## Equus caballus ITIH4, Inter-alpha-trypsin inhibitor heavy chain 4

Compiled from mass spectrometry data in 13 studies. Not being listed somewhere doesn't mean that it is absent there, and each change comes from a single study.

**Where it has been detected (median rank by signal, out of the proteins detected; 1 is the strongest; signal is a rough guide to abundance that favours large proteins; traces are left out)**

  synovial fluid [#34 of 420 (2 studies, 32 to 35)]
  blood plasma [#35 of 110 (2 studies, 28 to 42)]
  peritoneal fluid [#61 of 100 (1 study)]
  uterine fluid [#120 of 360 (1 study)]
  deep digital flexor tendon [#510 of 3900 (1 study)]
  common digital extensor tendon [#570 of 3800 (1 study)]
  superficial digital flexor tendon [#640 of 4600 (1 study)]
  dental pulp [#340 of 880 (1 study)]
  right ventricle [#820 of 4600 (1 study)]
  right atrium [#790 of 3900 (2 studies, 770 to 800)]
  left atrium [#780 of 3100 (3 studies, 300 to 860)]
  endometrium [#650 of 2000 (1 study)]
  left ventricle [#1100 of 3600 (2 studies, 930 to 1300)]
  articular cartilage [#1100 of 3000 (1 study)]

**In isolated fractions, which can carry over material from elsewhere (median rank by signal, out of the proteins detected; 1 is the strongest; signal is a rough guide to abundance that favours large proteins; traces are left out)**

  blood plasma, depleted of abundant proteins [#23 of 930 (1 study)]
  synovial fluid, depleted of abundant proteins [#27 of 280 (1 study)]